APZ42_023865, Dihydrolipoamide acetyltransferase component of pyruvate dehydrogenase complex in Daphnia magna

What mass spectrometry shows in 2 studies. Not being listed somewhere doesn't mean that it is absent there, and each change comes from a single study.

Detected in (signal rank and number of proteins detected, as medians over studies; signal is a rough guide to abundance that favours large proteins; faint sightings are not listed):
* whole body — no. 960 of 4400 (1 study)
* whole organism — no. 1200 of 2300 (1 study)
* gut — no. 2400 of 5000 (1 study)